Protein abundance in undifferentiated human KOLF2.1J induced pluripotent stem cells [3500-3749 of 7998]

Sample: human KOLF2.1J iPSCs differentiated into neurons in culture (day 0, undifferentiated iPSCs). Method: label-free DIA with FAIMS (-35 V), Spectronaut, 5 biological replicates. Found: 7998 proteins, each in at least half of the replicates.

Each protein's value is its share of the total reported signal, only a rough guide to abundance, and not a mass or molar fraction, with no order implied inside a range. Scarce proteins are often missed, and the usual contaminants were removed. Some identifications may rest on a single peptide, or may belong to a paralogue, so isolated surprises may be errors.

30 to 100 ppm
gene	accession	protein name
APBA3	O96018	Amyloid-beta A4 precursor protein-binding family A member 3
BRD7	Q9NPI1	Bromodomain-containing protein 7
DNA2	P51530	DNA replication ATP-dependent helicase/nuclease DNA2
ERC1	Q8IUD2	ELKS/Rab6-interacting/CAST family member 1
FNTB	P49356	Protein farnesyltransferase subunit beta
FRK	P42685	Tyrosine-protein kinase FRK
HDAC3	O15379	Histone deacetylase 3
HDAC7	Q8WUI4	Histone deacetylase 7
HSD11B2	P80365	11-beta-hydroxysteroid dehydrogenase type 2
KIF14	Q15058	Kinesin-like protein KIF14
MPST	P25325	3-mercaptopyruvate sulfurtransferase
PBDC1	Q9BVG4	Protein PBDC1
RASSF4	Q9H2L5	Ras association domain-containing protein 4
RB1	P06400	Retinoblastoma-associated protein
SH3BP4	Q9P0V3	SH3 domain-binding protein 4
SPECC1	Q5M775	Cytospin-B
SUMF2	Q8NBJ7	Inactive C-alpha-formylglycine-generating enzyme 2
THADA	Q6YHU6	tRNA (32-2'-O)-methyltransferase regulator THADA
TSC2	P49815	Tuberin
USP28	Q96RU2	Ubiquitin carboxyl-terminal hydrolase 28
YJU2	Q9BW85	Splicing factor YJU2

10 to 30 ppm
gene	protein id	description
ABCC1	P33527	Multidrug resistance-associated protein 1
ACOX1	Q15067	Peroxisomal acyl-coenzyme A oxidase 1
ADD3	Q9UEY8	Gamma-adducin
ADGRB1	O14514	Adhesion G protein-coupled receptor B1
AFG2B	Q9BVQ7	ATPase family gene 2 protein homolog B
AIF1L	Q9BQI0	Allograft inflammatory factor 1-like
AKAP9	Q99996	A-kinase anchor protein 9
ANAPC5	Q9UJX4	Anaphase-promoting complex subunit 5
AP1G2	O75843	AP-1 complex subunit gamma-like 2
APIP	Q96GX9	Methylthioribulose-1-phosphate dehydratase
ARFGAP3	Q9NP61	ADP-ribosylation factor GTPase-activating protein 3
ARHGAP17	Q68EM7	Rho GTPase-activating protein 17
ARL14EP	Q8N8R7	ARL14 effector protein
ARMCX1	Q9P291	Armadillo repeat-containing X-linked protein 1
ATF6	P18850	Cyclic AMP-dependent transcription factor ATF-6 alpha
ATG13	O75143	Autophagy-related protein 13
ATPAF2	Q8N5M1	ATP synthase mitochondrial F1 complex assembly factor 2
ATXN3	A0A0A0MS38	ubiquitinyl hydrolase 1
BCAP31	P51572	B-cell receptor-associated protein 31
BRAP	Q7Z569	BRCA1-associated protein
BRD1	O95696	Bromodomain-containing protein 1
BROX	Q5VW32	BRO1 domain-containing protein BROX
BTF3L4	Q96K17	Transcription factor BTF3 homolog 4
C1orf198	Q9H425	Uncharacterized protein C1orf198
C1orf226	A1L170	Uncharacterized protein C1orf226
CC2D1B	Q5T0F9	Coiled-coil and C2 domain-containing protein 1B
CCDC71L	Q8N9Z2	Coiled-coil domain-containing protein 71L
CD74	P04233	HLA class II histocompatibility antigen gamma chain
CDC27	P30260	Cell division cycle protein 27 homolog
CDK12	Q9NYV4	Cyclin-dependent kinase 12
CDK5RAP3	Q96JB5	CDK5 regulatory subunit-associated protein 3
CDYL2	Q8N8U2	Chromodomain Y-like protein 2
CEBPE	Q15744	CCAAT/enhancer-binding protein epsilon
CHDH	Q8NE62	Choline dehydrogenase, mitochondrial
CIZ1	Q9ULV3	Cip1-interacting zinc finger protein
CNOT8	Q9UFF9	CCR4-NOT transcription complex subunit 8
COG1	Q8WTW3	Conserved oligomeric Golgi complex subunit 1
COG6	Q9Y2V7	Conserved oligomeric Golgi complex subunit 6
CPNE2	Q96FN4	Copine-2
CPOX	P36551	Oxygen-dependent coproporphyrinogen-III oxidase, mitochondrial
CTDSPL2	Q05D32	CTD small phosphatase-like protein 2
CUSTOS	Q96C57	Protein CUSTOS
DAPK1	P53355	Death-associated protein kinase 1
DGKI	E7EWQ4	Diacylglycerol kinase
DHRS4	Q9BTZ2	Dehydrogenase/reductase SDR family member 4
DHRS7	Q9Y394	Dehydrogenase/reductase SDR family member 7
DNAAF10	Q96MX6	Dynein axonemal assembly factor 10
DNAJC1	Q96KC8	DnaJ homolog subfamily C member 1
DTX2	Q86UW9	Probable E3 ubiquitin-protein ligase DTX2
DVL3	Q92997	Segment polarity protein dishevelled homolog DVL-3
DYNLRB1	Q9NP97	Dynein light chain roadblock-type 1
ECSIT	Q9BQ95	Evolutionarily conserved signaling intermediate in Toll pathway, mitochondrial
EIF1AD	Q8N9N8	Probable RNA-binding protein EIF1AD
EIF2AK4	Q9P2K8	eIF-2-alpha kinase GCN2
EIF3K	Q9UBQ5	Eukaryotic translation initiation factor 3 subunit K
ERGIC3	Q9Y282	Endoplasmic reticulum-Golgi intermediate compartment protein 3
FAM117B	Q6P1L5	Protein FAM117B
FAM118B	Q9BPY3	Protein FAM118B
FKBP15	Q5T1M5	FK506-binding protein 15
FREM2	Q5SZK8	FRAS1-related extracellular matrix protein 2
GBA1	P04062	Lysosomal acid glucosylceramidase
GCAT	O75600	2-amino-3-ketobutyrate coenzyme A ligase, mitochondrial
GDAP1	Q8TB36	Ganglioside-induced differentiation-associated protein 1
GLYR1	Q49A26	Cytokine-like nuclear factor N-PAC
GNAT3	A8MTJ3	Guanine nucleotide-binding protein G(t) subunit alpha-3
GOLGB1	Q14789	Golgin subfamily B member 1
GRM4	Q14833	Metabotropic glutamate receptor 4
GUF1	Q8N442	Translation factor GUF1, mitochondrial
HADH	Q16836	Hydroxyacyl-coenzyme A dehydrogenase, mitochondrial
HDHD2	Q9H0R4	Haloacid dehalogenase-like hydrolase domain-containing protein 2
HMGCR	P04035	3-hydroxy-3-methylglutaryl-coenzyme A reductase
INTS10	Q9NVR2	Integrator complex subunit 10
INTS14	Q96SY0	Integrator complex subunit 14
INTS3	Q68E01	Integrator complex subunit 3
IQGAP3	Q86VI3	Ras GTPase-activating-like protein IQGAP3
IQSEC1	Q6DN90	IQ motif and SEC7 domain-containing protein 1
IRF2BP1	Q8IU81	Interferon regulatory factor 2-binding protein 1
ISG15	P05161	Ubiquitin-like protein ISG15
ISOC2	Q96AB3	Isochorismatase domain-containing protein 2
ITCH	Q96J02	E3 ubiquitin-protein ligase Itchy homolog
JMJD6	Q6NYC1	Bifunctional arginine demethylase and lysyl-hydroxylase JMJD6
KAT8	Q9H7Z6	Histone acetyltransferase KAT8
KDM2A	Q9Y2K7	Lysine-specific demethylase 2A
KDM2B	Q8NHM5	Lysine-specific demethylase 2B
KDM5B	Q9UGL1	Lysine-specific demethylase 5B
KIAA1143	Q96AT1	Uncharacterized protein KIAA1143
KIAA1671	Q9BY89	Uncharacterized protein KIAA1671
KLF16	Q9BXK1	Krueppel-like factor 16
KNSTRN	Q9Y448	Small kinetochore-associated protein
L1CAM	P32004	Neural cell adhesion molecule L1
LCMT2	O60294	tRNA wybutosine-synthesizing protein 4
LIMD1	Q9UGP4	LIM domain-containing protein 1
LRAT	O95237	Lecithin retinol acyltransferase
LRIF1	Q5T3J3	Ligand-dependent nuclear receptor-interacting factor 1
LTN1	O94822	E3 ubiquitin-protein ligase listerin
MAPK9	P45984	Mitogen-activated protein kinase 9
MARCHF5	Q9NX47	E3 ubiquitin-protein ligase MARCHF5
MAU2	Q9Y6X3	MAU2 chromatid cohesion factor homolog
MB21D2	Q8IYB1	Nucleotidyltransferase MB21D2
MCRS1	Q96EZ8	Microspherule protein 1
MEAK7	Q6P9B6	MTOR-associated protein MEAK7
MED14	O60244	Mediator of RNA polymerase II transcription subunit 14
MED25	Q71SY5	Mediator of RNA polymerase II transcription subunit 25
METTL9	Q9H1A3	Protein-L-histidine N-pros-methyltransferase
MGAT2	Q10469	Alpha-1,6-mannosyl-glycoprotein 2-beta-N-acetylglucosaminyltransferase
MINDY2	Q8NBR6	Ubiquitin carboxyl-terminal hydrolase MINDY-2
MIS18BP1	Q6P0N0	Mis18-binding protein 1
MKLN1	Q9UL63	Muskelin
MOB1B/MOB1A	Q7L9L4	MOB kinase activator 1B
MON1B	Q7L1V2	Vacuolar fusion protein MON1 homolog B
MYH1	P12882	Myosin-1
MYO1E	Q12965	Unconventional myosin-Ie
NAA35	Q5VZE5	N-alpha-acetyltransferase 35, NatC auxiliary subunit
NCBP2AS2	Q69YL0	Protein NCBP2AS2
NCKIPSD	Q9NZQ3	NCK-interacting protein with SH3 domain
NCOA2	Q15596	Nuclear receptor coactivator 2
NDUFA11	Q86Y39	NADH dehydrogenase [ubiquinone] 1 alpha subcomplex subunit 11
NDUFB4	O95168	NADH dehydrogenase [ubiquinone] 1 beta subcomplex subunit 4
NECTIN2	Q92692	Nectin-2
NSA2	O95478	Ribosome biogenesis protein NSA2 homolog
NSD1	Q96L73	Histone-lysine N-methyltransferase, H3 lysine-36 specific
NT5C3A	Q9H0P0	Cytosolic 5'-nucleotidase 3A
NUDCD2	Q8WVJ2	NudC domain-containing protein 2
NUDT2	P50583	Bis(5'-nucleosyl)-tetraphosphatase [asymmetrical]
OIP5	O43482	Protein Mis18-beta
OS9	Q13438	Protein OS-9
OSBPL5	Q9H0X9	Oxysterol-binding protein-related protein 5
OXCT1	P55809	Succinyl-CoA:3-ketoacid coenzyme A transferase 1, mitochondrial
PAFAH2	Q99487	Platelet-activating factor acetylhydrolase 2, cytoplasmic
PAIP2	Q9BPZ3	Polyadenylate-binding protein-interacting protein 2
PARVA	Q9NVD7	Alpha-parvin
PASK	Q96RG2	PAS domain-containing serine/threonine-protein kinase
PDPK1	O15530	3-phosphoinositide-dependent protein kinase 1
PDPR	Q8NCN5	Pyruvate dehydrogenase phosphatase regulatory subunit, mitochondrial
PDXP	Q96GD0	Chronophin
PEMT	Q9UBM1	Phosphatidylethanolamine N-methyltransferase
PGGT1B	P53609	Geranylgeranyl transferase type-1 subunit beta
PHKA2	P46019	Phosphorylase b kinase regulatory subunit alpha, liver isoform
PHRF1	Q9P1Y6	PHD and RING finger domain-containing protein 1
PICK1	Q9NRD5	PRKCA-binding protein
PIH1D1	Q9NWS0	PIH1 domain-containing protein 1
PLCD1	P51178	1-phosphatidylinositol 4,5-bisphosphate phosphodiesterase delta-1
PLEKHJ1	Q9NW61	Pleckstrin homology domain-containing family J member 1
PMS2	P54278	Mismatch repair endonuclease PMS2
POLD3	Q15054	DNA polymerase delta subunit 3
POU2F1	P14859	POU domain, class 2, transcription factor 1
PRC1	O43663	Protein regulator of cytokinesis 1
PREB	Q9HCU5	Guanine nucleotide-exchange factor SEC12
PROM1	O43490	Prominin-1
PRR11	Q96HE9	Proline-rich protein 11
PSMB7	Q99436	Proteasome subunit beta type-7
PTPRK	E9PGC5	Receptor-type tyrosine-protein phosphatase kappa
PWWP3A	Q2TAK8	PWWP domain-containing DNA repair factor 3A
QPCTL	Q9NXS2	Glutaminyl-peptide cyclotransferase-like protein
RAB1A	P62820	Ras-related protein Rab-1A
RACGAP1	Q9H0H5	Rac GTPase-activating protein 1
RALGAPB	A0A0J9YW54	Ral GTPase-activating protein subunit beta
RANBP9	Q96S59	Ran-binding protein 9
RCC1L	Q96I51	RCC1-like G exchanging factor-like protein
RFX3	P48380	Transcription factor RFX3
RIPK1	Q13546	Receptor-interacting serine/threonine-protein kinase 1
ROBO1	Q9Y6N7	Roundabout homolog 1
RPA3	P35244	Replication protein A 14 kDa subunit
RPAP2	Q8IXW5	Putative RNA polymerase II subunit B1 CTD phosphatase RPAP2
RPL34	P49207	Large ribosomal subunit protein eL34
RPL36A	J3KQN4	Ribosomal protein L36a
RRP15	Q9Y3B9	RRP15-like protein
RRP36	Q96EU6	Ribosomal RNA processing protein 36 homolog
SARDH	Q9UL12	Sarcosine dehydrogenase, mitochondrial
SCLY	Q96I15	Selenocysteine lyase
SERPINB6	P35237	Serpin B6
SESTD1	Q86VW0	SEC14 domain and spectrin repeat-containing protein 1
SHANK2	Q9UPX8	SH3 and multiple ankyrin repeat domains protein 2
SLAIN2	Q9P270	SLAIN motif-containing protein 2
SLC27A4	Q6P1M0	Long-chain fatty acid transport protein 4
SLC39A10	Q9ULF5	Zinc transporter ZIP10
SLC39A14	Q15043	Metal cation symporter ZIP14
SLC44A1	Q8WWI5	Choline transporter-like protein 1
SMC5	Q8IY18	Structural maintenance of chromosomes protein 5
SMG5	Q9UPR3	Nonsense-mediated mRNA decay factor SMG5
SMIM26	A0A096LP01	Small integral membrane protein 26
SORBS1	Q9BX66	Sorbin and SH3 domain-containing protein 1
SPAG9	O60271	C-Jun-amino-terminal kinase-interacting protein 4
SPTY2D1	Q68D10	Protein SPT2 homolog
SRA1	Q9HD15	Steroid receptor RNA activator 1
SRC	P12931	Proto-oncogene tyrosine-protein kinase Src
SRSF3	P84103	Serine/arginine-rich splicing factor 3
STARD7	Q9NQZ5	StAR-related lipid transfer protein 7, mitochondrial
STAT5B	P51692	Signal transducer and activator of transcription 5B
STIM1	Q13586	Stromal interaction molecule 1
STK38L	Q9Y2H1	Serine/threonine-protein kinase 38-like
STX8	Q9UNK0	Syntaxin-8
SUDS3	Q9H7L9	Sin3 histone deacetylase corepressor complex component SDS3
TAF6	P49848	Transcription initiation factor TFIID subunit 6
TCEAL2	Q9H3H9	Transcription elongation factor A protein-like 2
THEMIS2	Q5TEJ8	Protein THEMIS2
TIGAR	Q9NQ88	Fructose-2,6-bisphosphatase TIGAR
TM7SF2	O76062	Delta(14)-sterol reductase TM7SF2
TMED1	Q13445	Transmembrane emp24 domain-containing protein 1
TMED3	Q9Y3Q3	Transmembrane emp24 domain-containing protein 3
TMSB4X	P62328	Thymosin beta-4
TOP3A	Q13472	DNA topoisomerase 3-alpha
TRIM47	Q96LD4	E3 ubiquitin-protein ligase TRIM47
TTC39C	Q8N584	Tetratricopeptide repeat protein 39C
TTC5	Q8N0Z6	Tetratricopeptide repeat protein 5
TTI2	Q6NXR4	TELO2-interacting protein 2
UAP1	Q16222	UDP-N-acetylhexosamine pyrophosphorylase
UNC93B1	Q9H1C4	Protein unc-93 homolog B1
UQCRFS1	P47985	Cytochrome b-c1 complex subunit Rieske, mitochondrial
USP47	Q96K76	Ubiquitin carboxyl-terminal hydrolase 47
VASH2	Q86V25	Tubulinyl-Tyr carboxypeptidase 2
VPS35L	Q7Z3J2	VPS35 endosomal protein-sorting factor-like
WDR59	Q6PJI9	GATOR2 complex protein WDR59
WDR62	O43379	WD repeat-containing protein 62
WDR70	Q9NW82	WD repeat-containing protein 70
WFS1	O76024	Wolframin
WTAP	Q15007	Pre-mRNA-splicing regulator WTAP
YEATS2	Q9ULM3	YEATS domain-containing protein 2
YRDC	Q86U90	Threonylcarbamoyl-AMP synthase
YWHAG	P61981	14-3-3 protein gamma
ZCCHC9	Q8N567	Zinc finger CCHC domain-containing protein 9
ZNF106	Q9H2Y7	Zinc finger protein 106
ZNF121	P58317	Zinc finger protein 121
ZNF268	A0A075B6T9	Zinc finger protein 268
ZNF347	Q96SE7	Zinc finger protein 347
ZNF551	Q7Z340	Zinc finger protein 551
ZNF629	Q9UEG4	Zinc finger protein 629
ZNF691	Q5VV52	Zinc finger protein 691
ZNHIT2	Q9UHR6	Zinc finger HIT domain-containing protein 2